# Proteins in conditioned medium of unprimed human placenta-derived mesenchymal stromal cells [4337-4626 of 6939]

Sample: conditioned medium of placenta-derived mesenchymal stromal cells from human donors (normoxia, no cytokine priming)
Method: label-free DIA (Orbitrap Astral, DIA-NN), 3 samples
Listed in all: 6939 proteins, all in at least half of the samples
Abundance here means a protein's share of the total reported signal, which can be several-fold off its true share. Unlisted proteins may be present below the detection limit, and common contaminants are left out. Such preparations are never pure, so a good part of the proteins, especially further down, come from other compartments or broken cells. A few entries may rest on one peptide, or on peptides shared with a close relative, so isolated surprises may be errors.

TRAPPC2L, Trafficking protein particle complex subunit 2-like protein	3.2 ppm, usual location: cytoplasm and perinuclear region
MPC2, Mitochondrial pyruvate carrier 2	3.2 ppm, usual location: mitochondrion
MPI, Mannose-6-phosphate isomerase	3.1 ppm, usual location: cytoplasm
TBC1D10B, TBC1 domain family member 10B	3.1 ppm, usual location: cytoplasm and cell membrane
RNF7, RING-box protein 2	3.1 ppm, usual location: cytoplasm and nucleus
FHIP2A, FHF complex subunit HOOK interacting protein 2A	3.1 ppm
ENTPD7, Ectonucleoside triphosphate diphosphohydrolase 7	3.1 ppm, usual location: cytoplasmic vesicle membrane
ARAP1, Arf-GAP with Rho-GAP domain, ANK repeat and PH domain-containing protein 1	3.1 ppm, usual location: cytoplasm and Golgi
MEGF10, Multiple epidermal growth factor-like domains protein 10	3.1 ppm, usual location: cell membrane and cell projection
SHFL, Shiftless antiviral inhibitor of ribosomal frameshifting protein	3.1 ppm, detected in 2 of 3, usual location: cytoplasm and nucleus
BUD31, Protein BUD31 homolog	3.1 ppm, usual location: nucleus
LEMD2, LEM domain-containing protein 2	3.1 ppm, usual location: nucleus and cytoplasm
KATNAL1, Katanin p60 ATPase-containing subunit A-like 1	3.1 ppm, usual location: cytoplasm and cytoskeleton
TFCP2, Alpha-globin transcription factor CP2	3.1 ppm, usual location: nucleus
CDK19, Cyclin-dependent kinase 19	3.1 ppm, usual location: cytoplasm and perinuclear region
AFDN, Afadin	3.1 ppm, usual location: cell junction and adherens junction
SNCA, Alpha-synuclein	3.1 ppm, usual location: cytoplasm and membrane
DOHH, Deoxyhypusine hydroxylase	3.1 ppm
PACSIN3, Protein kinase C and casein kinase substrate in neurons protein 3	3.1 ppm, usual location: cytoplasm and cell membrane
PHKG2, Phosphorylase b kinase gamma catalytic chain, liver/testis isoform	3.1 ppm
FITM2, Acyl-coenzyme A diphosphatase FITM2	3.1 ppm, usual location: endoplasmic reticulum
TOR2A, Torsin-2A	3.1 ppm, usual location: endoplasmic reticulum
BAZ1A, Bromodomain adjacent to zinc finger domain protein 1A	3.1 ppm, detected in 2 of 3, usual location: nucleus
NUDCD2, NudC domain-containing protein 2	3.1 ppm, usual location: chromosome and centromere
GLT8D2, Glycosyltransferase 8 domain-containing protein 2	3.1 ppm, usual location: membrane
SNAPIN, SNARE-associated protein Snapin	3.1 ppm, usual location: membrane and cytoplasm
SMNDC1, Survival of motor neuron-related-splicing factor 30	3.1 ppm, usual location: nucleus and cajal body
LRP8, Low-density lipoprotein receptor-related protein 8	3 ppm, usual location: cell membrane and secreted
PRMT7, Protein arginine N-methyltransferase 7	3 ppm, usual location: cytoplasm and cytosol
SCAMP2, Secretory carrier-associated membrane protein 2	3 ppm, usual location: Golgi and recycling endosome membrane
ZC3HC1, Zinc finger C3HC-type protein 1	3 ppm, usual location: nucleus
LRRC8E, Volume-regulated anion channel subunit LRRC8E	3 ppm, usual location: cell membrane and endoplasmic reticulum
TMEM119, Transmembrane protein 119	3 ppm, detected in 2 of 3, usual location: cell membrane and cytoplasm
UBR5, E3 ubiquitin-protein ligase UBR5	3 ppm, usual location: nucleus and cytoplasm
GIT1, ARF GTPase-activating protein GIT1	3 ppm, usual location: cytoplasm and synapse
TEX10, Testis-expressed protein 10	3 ppm, usual location: nucleus and nucleoplasm
SMG8, Nonsense-mediated mRNA decay factor SMG8	3 ppm
WDR55, WD repeat-containing protein 55	3 ppm, usual location: nucleus and nucleolus
HS2ST1, Heparan sulfate 2-O-sulfotransferase 1	3 ppm, usual location: Golgi
PRXL2A, Peroxiredoxin-like 2A	3 ppm, usual location: cytoplasm and secreted
NDUFB1, NADH dehydrogenase [ubiquinone] 1 beta subcomplex subunit 1	3 ppm, detected in 2 of 3, usual location: mitochondrion
UEVLD, Ubiquitin-conjugating enzyme E2 variant 3	3 ppm
STK3, Serine/threonine-protein kinase 3	3 ppm, usual location: cytoplasm and nucleus
PLCD3, 1-phosphatidylinositol 4,5-bisphosphate phosphodiesterase delta-3	3 ppm, usual location: membrane and cytoplasm
STAT2, Signal transducer and activator of transcription 2	3 ppm, usual location: cytoplasm and nucleus
NOL3, Nucleolar protein 3	3 ppm, usual location: nucleus and nucleolus
OCRL, Inositol polyphosphate 5-phosphatase OCRL	3 ppm, usual location: cytoplasmic vesicle and phagosome membrane
CNOT10, CCR4-NOT transcription complex subunit 10	3 ppm, usual location: cytoplasm and nucleus
GTF2A1, Transcription initiation factor IIA subunit 1	3 ppm, detected in 2 of 3, usual location: nucleus
SPNS1, Protein spinster homolog 1	3 ppm, usual location: lysosome and mitochondrion
MVB12A, Multivesicular body subunit 12A	3 ppm, usual location: cytoplasm and nucleus
NLGN2, Neuroligin-2	3 ppm, usual location: cell membrane and postsynaptic cell membrane
SPCS1, Signal peptidase complex subunit 1	3 ppm, usual location: endoplasmic reticulum
XXYLT1, Xyloside xylosyltransferase 1	3 ppm, usual location: endoplasmic reticulum
TMED3, Transmembrane emp24 domain-containing protein 3	3 ppm, usual location: endoplasmic reticulum and Golgi
UBP1, Upstream-binding protein 1	3 ppm, usual location: nucleus
TFAM, Transcription factor A, mitochondrial	3 ppm, usual location: mitochondrion
IGBP1, Immunoglobulin-binding protein 1	3 ppm, usual location: cytoplasm
RFT1, Man(5)GlcNAc(2)-PP-dolichol translocation protein RFT1	3 ppm, usual location: endoplasmic reticulum
ARMH3, Armadillo-like helical domain-containing protein 3	3 ppm, usual location: Golgi and cytoplasm
SAA2, Serum amyloid A-2 protein	2.9 ppm, detected in 2 of 3, usual location: secreted
THUMPD3, tRNA (guanine(6)-N(2))-methyltransferase THUMP3	2.9 ppm, usual location: cytoplasm
ACBD6, Acyl-CoA-binding domain-containing protein 6	2.9 ppm, usual location: cytoplasm and nucleus
ISOC2, Isochorismatase domain-containing protein 2	2.9 ppm, usual location: cytoplasm and nucleus
TRAPPC5, Trafficking protein particle complex subunit 5	2.9 ppm, usual location: Golgi and endoplasmic reticulum
GTF2F1, General transcription factor IIF subunit 1	2.9 ppm, usual location: nucleus
FDX2, Ferredoxin-2, mitochondrial	2.9 ppm, usual location: mitochondrion
ARSK, Arylsulfatase K	2.9 ppm, usual location: secreted and lysosome
TMEM68, DGAT1/2-independent enzyme synthesizing storage lipids	2.9 ppm, detected in 2 of 3, usual location: endoplasmic reticulum
ITM2C, Integral membrane protein 2C	2.9 ppm, usual location: lysosome and cell membrane
FRMD8, FERM domain-containing protein 8	2.9 ppm, usual location: cytoplasm and cytosol
SH3BP2, SH3 domain-binding protein 2	2.9 ppm
LARP4, La-related protein 4	2.9 ppm, usual location: cytoplasm and stress granule
TRIM3, Tripartite motif-containing protein 3	2.9 ppm, usual location: cytoplasm and early endosome
SMC6, Structural maintenance of chromosomes protein 6	2.9 ppm, detected in 2 of 3, usual location: nucleus and chromosome
KCTD11, BTB/POZ domain-containing protein KCTD11	2.9 ppm
PPP1R12C, Protein phosphatase 1 regulatory subunit 12C	2.9 ppm, usual location: cytoplasm and cytoskeleton
ASCC1, Activating signal cointegrator 1 complex subunit 1	2.9 ppm, usual location: nucleus
TRAPPC10, Trafficking protein particle complex subunit 10	2.9 ppm, usual location: Golgi
BIN1, Myc box-dependent-interacting protein 1	2.9 ppm, usual location: nucleus and cytoplasm
THEM6, Protein THEM6	2.9 ppm, usual location: secreted
UBA7, Ubiquitin-like modifier-activating enzyme 7	2.8 ppm, usual location: cytoplasm and nucleus
ZNF512, Zinc finger protein 512	2.8 ppm, usual location: nucleus
PRKRA, Interferon-inducible double-stranded RNA-dependent protein kinase activator A	2.8 ppm, usual location: cytoplasm and perinuclear region
RNMT, mRNA cap guanine-N(7) methyltransferase	2.8 ppm, usual location: nucleus
PF4V1, Platelet factor 4 variant	2.8 ppm, detected in 2 of 3, usual location: secreted
VAV2, Guanine nucleotide exchange factor VAV2	2.8 ppm
EDEM3, ER degradation-enhancing alpha-mannosidase-like protein 3	2.8 ppm, usual location: endoplasmic reticulum
MACROH2A2, Core histone macro-H2A.2	2.8 ppm, detected in 2 of 3, usual location: nucleus and chromosome
NDUFB6, NADH dehydrogenase [ubiquinone] 1 beta subcomplex subunit 6	2.8 ppm, usual location: mitochondrion
ANKRD10, Ankyrin repeat domain-containing protein 10	2.8 ppm, detected in 2 of 3
ACSL1, Long-chain-fatty-acid--CoA ligase 1	2.8 ppm, usual location: mitochondrion and peroxisome
FNDC3B, Fibronectin type III domain-containing protein 3B	2.8 ppm, usual location: membrane
KLHDC4, Kelch domain-containing protein 4	2.8 ppm
SLC31A1, High affinity copper uptake protein 1	2.8 ppm, usual location: cell membrane and early endosome membrane
MRPS9, Small ribosomal subunit protein uS9m	2.8 ppm, usual location: mitochondrion
ADNP, Activity-dependent neuroprotector homeobox protein	2.8 ppm, detected in 2 of 3, usual location: nucleus and chromosome
SH3PXD2A, SH3 and PX domain-containing protein 2A	2.8 ppm, usual location: cytoplasm and cell projection
EPB41L5, Band 4.1-like protein 5	2.8 ppm, usual location: cytoplasm and cell junction
TFB2M, Dimethyladenosine transferase 2, mitochondrial	2.8 ppm, usual location: mitochondrion
DNM3, Dynamin-3	2.8 ppm, usual location: cytoplasm and cytoskeleton
PLD1, Phospholipase D1	2.8 ppm, usual location: cytoplasm and perinuclear region
YIPF3, Protein YIPF3	2.8 ppm, usual location: cell membrane and cytoplasm
CIT, Citron Rho-interacting kinase	2.8 ppm, detected in 2 of 3, usual location: cytoplasm
TUSC3, Dolichyl-diphosphooligosaccharide--protein glycosyltransferase subunit TUSC3	2.8 ppm, usual location: endoplasmic reticulum
THTPA, Thiamine-triphosphatase	2.8 ppm, usual location: cytoplasm
TNS2, Tensin-2	2.8 ppm, usual location: cell junction and focal adhesion
ADGRA3, Adhesion G protein-coupled receptor A3	2.8 ppm, usual location: membrane
PHAX, Phosphorylated adapter RNA export protein	2.8 ppm, usual location: nucleus and nucleoplasm
IFT88, Intraflagellar transport protein 88 homolog	2.8 ppm, usual location: cytoplasm and cytoskeleton
USP25, Ubiquitin carboxyl-terminal hydrolase 25	2.8 ppm, usual location: cytoplasm and nucleus
PPCDC, Phosphopantothenoylcysteine decarboxylase	2.8 ppm
ZC3H7B, Zinc finger CCCH domain-containing protein 7B	2.8 ppm, usual location: nucleus
PRADC1, Protease-associated domain-containing protein 1	2.7 ppm, usual location: secreted
PIGK, GPI-anchor transamidase	2.7 ppm, usual location: endoplasmic reticulum
CCPG1, Cell cycle progression protein 1	2.7 ppm, detected in 2 of 3, usual location: cytoplasmic granule membrane
NDUFV3, NADH dehydrogenase [ubiquinone] flavoprotein 3, mitochondrial	2.7 ppm, detected in 2 of 3, usual location: mitochondrion
PIK3IP1, Phosphoinositide-3-kinase-interacting protein 1	2.7 ppm, usual location: cell membrane
IFT172, Intraflagellar transport protein 172 homolog	2.7 ppm, usual location: cell projection and cilium
LARP6, La-related protein 6	2.7 ppm, usual location: cytoplasm and nucleus
CUTC, Copper homeostasis protein cutC homolog	2.7 ppm, detected in 2 of 3, usual location: cytoplasm and nucleus
UQCC1, Ubiquinol-cytochrome c reductase complex assembly factor 1	2.7 ppm, usual location: mitochondrion and cytoplasmic vesicle
NDUFS4, NADH dehydrogenase [ubiquinone] iron-sulfur protein 4, mitochondrial	2.7 ppm, usual location: mitochondrion
SRBD1, S1 RNA-binding domain-containing protein 1	2.7 ppm, detected in 2 of 3
LRRC8C, Volume-regulated anion channel subunit LRRC8C	2.7 ppm, usual location: cell membrane and endoplasmic reticulum
FAM177A1, Protein FAM177A1	2.7 ppm
LIPG, Endothelial lipase	2.7 ppm, detected in 2 of 3, usual location: secreted
XPO4, Exportin-4	2.7 ppm, usual location: cytoplasm and nucleus
EIF1AD, Probable RNA-binding protein EIF1AD	2.7 ppm, usual location: nucleus
SLC35E1, Solute carrier family 35 member E1	2.7 ppm, usual location: membrane
PCDHGB4, Protocadherin gamma-B4	2.7 ppm, usual location: cell membrane
ZG16B, Pancreatic adenocarcinoma up-regulated factor	2.7 ppm, usual location: secreted and cytoplasm
GUSB, Beta-glucuronidase	2.7 ppm, usual location: lysosome
TNIK, TRAF2 and NCK-interacting protein kinase	2.7 ppm, usual location: nucleus and cytoplasm
PON1, Serum paraoxonase/arylesterase 1	2.7 ppm, usual location: secreted and extracellular space
CLP1, Polyribonucleotide 5'-hydroxyl-kinase Clp1	2.7 ppm, usual location: nucleus
SNCG, Gamma-synuclein	2.7 ppm, detected in 2 of 3, usual location: cytoplasm and perinuclear region
LDAH, Lipid droplet-associated hydrolase	2.7 ppm, usual location: lipid droplet and endoplasmic reticulum
TRMT61A, tRNA (adenine(58)-N(1))-methyltransferase catalytic subunit TRMT61A	2.7 ppm, detected in 2 of 3, usual location: nucleus
KLHL9, Kelch-like protein 9	2.7 ppm, detected in 2 of 3
COG3, Conserved oligomeric Golgi complex subunit 3	2.7 ppm, usual location: Golgi
DDX18, ATP-dependent RNA helicase DDX18	2.7 ppm, usual location: nucleus and nucleolus
GADD45GIP1, Large ribosomal subunit protein mL64	2.7 ppm, usual location: mitochondrion and nucleus
SLC4A1AP, Kanadaptin	2.7 ppm, usual location: nucleus and cytoplasm
NCAM2, Neural cell adhesion molecule 2	2.7 ppm, usual location: cell membrane
NDUFB8, NADH dehydrogenase [ubiquinone] 1 beta subcomplex subunit 8, mitochondrial	2.7 ppm, usual location: mitochondrion
RAB12, Ras-related protein Rab-12	2.7 ppm, usual location: recycling endosome membrane and lysosome
OSBPL5, Oxysterol-binding protein-related protein 5	2.7 ppm, usual location: endoplasmic reticulum
MAPK13, Mitogen-activated protein kinase 13	2.7 ppm
RGS19, Regulator of G-protein signaling 19	2.7 ppm, usual location: membrane
WDFY3, WD repeat and FYVE domain-containing protein 3	2.7 ppm, usual location: nucleus and cytoplasm
GALT, Galactose-1-phosphate uridylyltransferase	2.7 ppm
SLC38A1, Sodium-coupled neutral amino acid symporter 1	2.6 ppm, usual location: cell membrane
MPG, DNA-3-methyladenine glycosylase	2.6 ppm, usual location: cytoplasm and mitochondrion
OSGEP, tRNA N6-adenosine threonylcarbamoyltransferase	2.6 ppm, usual location: cytoplasm and nucleus
NOP14, Nucleolar protein 14	2.6 ppm, usual location: nucleus and nucleolus
NGF, Beta-nerve growth factor	2.6 ppm, detected in 2 of 3, usual location: secreted and endosome lumen
TPST2, Protein-tyrosine sulfotransferase 2	2.6 ppm, usual location: Golgi
DHPS, Deoxyhypusine synthase	2.6 ppm
DCAF7, DDB1- and CUL4-associated factor 7	2.6 ppm, usual location: cytoplasm and nucleus
SPIRE1, Protein spire homolog 1	2.6 ppm, usual location: cytoplasm and cytoskeleton
ATPAF1, ATP synthase mitochondrial F1 complex assembly factor 1	2.6 ppm, detected in 2 of 3, usual location: mitochondrion
SLITRK4, SLIT and NTRK-like protein 4	2.6 ppm, usual location: membrane and cell membrane
ZNF622, Cytoplasmic 60S subunit biogenesis factor ZNF622	2.6 ppm, usual location: cytoplasm and nucleus
EMC8, ER membrane protein complex subunit 8	2.6 ppm, usual location: endoplasmic reticulum
AGPAT3, 1-acyl-sn-glycerol-3-phosphate acyltransferase gamma	2.6 ppm, usual location: endoplasmic reticulum and nucleus
ARRDC1, Arrestin domain-containing protein 1	2.6 ppm, usual location: cell membrane
DDX54, ATP-dependent RNA helicase DDX54	2.6 ppm, usual location: nucleus and nucleolus
METTL26, Methyltransferase-like 26	2.6 ppm, detected in 2 of 3
POLR3D, DNA-directed RNA polymerase III subunit RPC4	2.6 ppm, usual location: nucleus
HDX, Highly divergent homeobox	2.6 ppm, detected in 2 of 3, usual location: nucleus
GGT7, Glutathione hydrolase 7	2.6 ppm, detected in 2 of 3, usual location: membrane
TMEM230, Transmembrane protein 230	2.6 ppm, usual location: membrane and Golgi
BCS1L, Mitochondrial chaperone BCS1	2.6 ppm, usual location: mitochondrion
GPR180, Integral membrane protein GPR180	2.6 ppm, usual location: membrane
INTS6, Integrator complex subunit 6	2.6 ppm, usual location: nucleus and chromosome
EPG5, Ectopic P granules protein 5 homolog	2.6 ppm, usual location: cytoplasm and perinuclear region
SERINC3, Serine incorporator 3	2.6 ppm, usual location: cell membrane and Golgi
ARHGAP5, Rho GTPase-activating protein 5	2.6 ppm, usual location: cytoplasm and cell membrane
MRPL51, Large ribosomal subunit protein mL51	2.6 ppm, detected in 2 of 3, usual location: mitochondrion
TTC13, Tetratricopeptide repeat protein 13	2.6 ppm
ZNG1A/ZNG1B/ZNG1C/…, Zinc-regulated GTPase metalloprotein activator 1A	2.6 ppm, detected in 2 of 3, usual location: nucleus
MAP3K20, Mitogen-activated protein kinase kinase kinase 20	2.6 ppm, usual location: cytoplasm and nucleus
CPT2, Carnitine O-palmitoyltransferase 2, mitochondrial	2.6 ppm, usual location: mitochondrion
CLASP2, CLIP-associating protein 2	2.6 ppm, usual location: cytoplasm and cytoskeleton
IFI35, Interferon-induced 35 kDa protein	2.6 ppm, usual location: cytoplasm and nucleus
NDUFB7, NADH dehydrogenase [ubiquinone] 1 beta subcomplex subunit 7	2.6 ppm, usual location: mitochondrion
SCO1, Protein SCO1 homolog, mitochondrial	2.6 ppm, usual location: mitochondrion
FIP1L1, Pre-mRNA 3'-end-processing factor FIP1	2.6 ppm, usual location: nucleus
ATG12, Ubiquitin-like protein ATG12	2.6 ppm, detected in 2 of 3, usual location: cytoplasm and preautophagosomal structure membrane
AKAP8, A-kinase anchor protein 8	2.6 ppm, usual location: nucleus and nucleolus
PDS5A, Sister chromatid cohesion protein PDS5 homolog A	2.6 ppm, usual location: nucleus
INTS5, Integrator complex subunit 5	2.6 ppm, usual location: nucleus and cytoplasm
PNO1, RNA-binding protein PNO1	2.5 ppm, usual location: nucleus and nucleolus
CBLB, E3 ubiquitin-protein ligase CBL-B	2.5 ppm, usual location: cytoplasm
NPTXR, Neuronal pentraxin receptor	2.5 ppm, usual location: membrane
CPM, Carboxypeptidase M	2.5 ppm, usual location: cell membrane
FERMT1, Fermitin family homolog 1	2.5 ppm, usual location: cytoplasm and cytoskeleton
ABCB7, Iron-sulfur clusters transporter ABCB7, mitochondrial	2.5 ppm, usual location: mitochondrion
KEAP1, Kelch-like ECH-associated protein 1	2.5 ppm, usual location: cytoplasm and nucleus
PDCL, Phosducin-like protein	2.5 ppm, usual location: cell projection and cilium
SPR, Sepiapterin reductase	2.5 ppm, usual location: cytoplasm
FN3K, Fructosamine-3-kinase	2.5 ppm
CCNDBP1, Cyclin-D1-binding protein 1	2.5 ppm, usual location: cytoplasm and nucleus
LIX1L, LIX1-like protein	2.5 ppm
ACVR1, Activin receptor type-1	2.5 ppm, usual location: membrane
RABGAP1L, Rab GTPase-activating protein 1-like	2.5 ppm, usual location: cytoplasmic vesicle and early endosome
S100A14, Protein S100-A14	2.5 ppm, usual location: cytoplasm
SYVN1, E3 ubiquitin-protein ligase synoviolin	2.5 ppm, detected in 2 of 3, usual location: endoplasmic reticulum
HEXIM1, Protein HEXIM1	2.5 ppm, usual location: nucleus and cytoplasm
SREK1, Splicing regulatory glutamine/lysine-rich protein 1	2.5 ppm, usual location: nucleus
NELFB, Negative elongation factor B	2.5 ppm, usual location: nucleus
MRPL50, Large ribosomal subunit protein mL50	2.5 ppm, usual location: mitochondrion
PTPN14, Tyrosine-protein phosphatase non-receptor type 14	2.5 ppm, usual location: cytoplasm and cytoskeleton
LANCL2, LanC-like protein 2	2.5 ppm, usual location: nucleus and cytoplasm
FZD2, Frizzled-2	2.5 ppm, usual location: membrane and cell membrane
THBD, Thrombomodulin	2.5 ppm, detected in 2 of 3, usual location: membrane
RABEP1, Rab GTPase-binding effector protein 1	2.5 ppm, usual location: cytoplasm and early endosome
CSNK1G1, Casein kinase I isoform gamma-1	2.5 ppm, usual location: cytoplasm
DPY19L1, Protein C-mannosyl-transferase DPY19L1	2.5 ppm, usual location: endoplasmic reticulum
PRPF39, Pre-mRNA-processing factor 39	2.5 ppm, usual location: nucleus
BAG1, BAG family molecular chaperone regulator 1	2.5 ppm, usual location: nucleus and cytoplasm
PRPF3, U4/U6 small nuclear ribonucleoprotein Prp3	2.5 ppm, usual location: nucleus
PTPN9, Tyrosine-protein phosphatase non-receptor type 9	2.5 ppm, usual location: cytoplasm
TMEM50A, Transmembrane protein 50A	2.5 ppm, usual location: membrane
LAMB3, Laminin subunit beta-3	2.5 ppm, detected in 2 of 3, usual location: secreted and extracellular space
DLG3, Disks large homolog 3	2.5 ppm, detected in 2 of 3
GALK2, N-acetylgalactosamine kinase	2.5 ppm, detected in 2 of 3
PHF23, PHD finger protein 23	2.5 ppm, detected in 2 of 3, usual location: nucleus and cytoplasm
TMEM11, Transmembrane protein 11, mitochondrial	2.5 ppm, usual location: mitochondrion
NADSYN1, Glutamine-dependent NAD(+) synthetase	2.5 ppm
PQBP1, Polyglutamine-binding protein 1	2.5 ppm, usual location: nucleus and cytoplasmic granule
WFS1, Wolframin	2.5 ppm, usual location: endoplasmic reticulum and cytoplasmic vesicle
PODXL, Podocalyxin	2.5 ppm, usual location: apical cell membrane and cell projection
RBM22, Pre-mRNA-splicing factor RBM22	2.5 ppm, usual location: nucleus and cytoplasm
IDUA, Alpha-L-iduronidase	2.4 ppm, usual location: lysosome
H2AC11/H2AC7/H2AC12/…, Histone H2A type 1	2.4 ppm, usual location: nucleus and chromosome
MRPL23, Large ribosomal subunit protein uL23m	2.4 ppm, usual location: mitochondrion
ERGIC3, Endoplasmic reticulum-Golgi intermediate compartment protein 3	2.4 ppm, usual location: endoplasmic reticulum and Golgi
WDR37, WD repeat-containing protein 37	2.4 ppm, usual location: cytoplasm and nucleus
MMP8, Neutrophil collagenase	2.4 ppm, detected in 2 of 3, usual location: cytoplasmic granule and secreted
PGPEP1, Pyroglutamyl-peptidase 1	2.4 ppm, usual location: cytoplasm
TNFAIP8, Tumor necrosis factor alpha-induced protein 8	2.4 ppm, usual location: cytoplasm
ZFYVE16, Zinc finger FYVE domain-containing protein 16	2.4 ppm, usual location: cytoplasm and early endosome membrane
TCF25, Ribosome quality control complex subunit TCF25	2.4 ppm, usual location: nucleus and cytoplasm
RANBP10, Ran-binding protein 10	2.4 ppm, usual location: cytoplasm and cytosol
CUL7, Cullin-7	2.4 ppm, usual location: cytoplasm and cytoskeleton
PCDHGB7, Protocadherin gamma-B7	2.4 ppm, usual location: cell membrane
KDM3B, Lysine-specific demethylase 3B	2.4 ppm, usual location: nucleus
NCAPH, Condensin complex subunit 2	2.4 ppm, usual location: nucleus and cytoplasm
VPS51, Vacuolar protein sorting-associated protein 51 homolog	2.4 ppm, usual location: Golgi and recycling endosome
DDX50, ATP-dependent RNA helicase DDX50	2.4 ppm, usual location: nucleus and nucleolus
CNTNAP1, Contactin-associated protein 1	2.4 ppm, usual location: membrane and cell junction
NACC1, Nucleus accumbens-associated protein 1	2.4 ppm, usual location: nucleus and cytoplasm
ANXA8L1, Annexin A8-like protein 1	2.4 ppm
RBM6, RNA-binding protein 6	2.4 ppm, usual location: nucleus
GK, Glycerol kinase	2.4 ppm, usual location: mitochondrion and nucleus
COL13A1, Collagen alpha-1(XIII) chain	2.4 ppm, usual location: cell membrane and postsynaptic cell membrane
RRM2, Ribonucleoside-diphosphate reductase subunit M2	2.4 ppm, usual location: cytoplasm and nucleus
CDC23, Cell division cycle protein 23 homolog	2.4 ppm
CHAC2, Glutathione-specific gamma-glutamylcyclotransferase 2	2.4 ppm, detected in 2 of 3, usual location: cytoplasm and cytosol
QTRT2, Queuine tRNA-ribosyltransferase accessory subunit 2	2.4 ppm, usual location: cytoplasm and mitochondrion
CRAT, Carnitine O-acetyltransferase	2.4 ppm, usual location: endoplasmic reticulum and peroxisome
DEFA1/DEFA3, Neutrophil defensin 1	2.4 ppm, usual location: secreted
VPS13A, Intermembrane lipid transfer protein VPS13A	2.4 ppm, usual location: mitochondrion and endoplasmic reticulum
GSKIP, GSK3B-interacting protein	2.4 ppm, usual location: cytoplasm and nucleus
ADAMTS4, A disintegrin and metalloproteinase with thrombospondin motifs 4	2.4 ppm, usual location: secreted and extracellular space
RBPMS, RNA-binding protein with multiple splicing	2.4 ppm, usual location: nucleus and cytoplasm
SUPT4H1, Transcription elongation factor SPT4	2.4 ppm, usual location: nucleus
KCTD21, BTB/POZ domain-containing protein KCTD21	2.4 ppm
SPAST, Spastin	2.4 ppm, usual location: membrane and endoplasmic reticulum
DHX38, Pre-mRNA-splicing factor ATP-dependent RNA helicase PRP16	2.4 ppm, usual location: nucleus
IFNAR2, Interferon alpha/beta receptor 2	2.4 ppm, detected in 2 of 3, usual location: cell membrane and secreted
C8orf82, UPF0598 protein C8orf82	2.4 ppm
ZNF830, Zinc finger protein 830	2.3 ppm, detected in 2 of 3, usual location: nucleus and chromosome
RAB43, Ras-related protein Rab-43	2.3 ppm, usual location: cytoplasmic vesicle and phagosome
CAMSAP1, Calmodulin-regulated spectrin-associated protein 1	2.3 ppm, usual location: cytoplasm and cytoskeleton
HACD2, Very-long-chain (3R)-3-hydroxyacyl-CoA dehydratase 2	2.3 ppm, usual location: endoplasmic reticulum
KIF14, Kinesin-like protein KIF14	2.3 ppm, detected in 2 of 3, usual location: nucleus and cytoplasm
BMP6, Bone morphogenetic protein 6	2.3 ppm, usual location: secreted
MTA1, Metastasis-associated protein MTA1	2.3 ppm, usual location: nucleus and cytoplasm
NSMCE3, Non-structural maintenance of chromosomes element 3 homolog	2.3 ppm, detected in 2 of 3, usual location: cytoplasm and nucleus
HSDL1, Inactive hydroxysteroid dehydrogenase-like protein 1	2.3 ppm, usual location: mitochondrion
BTBD2, BTB/POZ domain-containing protein 2	2.3 ppm, detected in 2 of 3, usual location: cytoplasm
RETREG3, Reticulophagy regulator 3	2.3 ppm, usual location: endoplasmic reticulum
SPC24, Kinetochore protein Spc24	2.3 ppm, usual location: nucleus and chromosome
SYNPO2, Synaptopodin-2	2.3 ppm, usual location: nucleus and cytoplasm
HYCC1, Hyccin	2.3 ppm, usual location: cytoplasm and cytosol
ANAPC5, Anaphase-promoting complex subunit 5	2.3 ppm, usual location: nucleus and cytoplasm
IPO8, Importin-8	2.3 ppm, usual location: cytoplasm and nucleus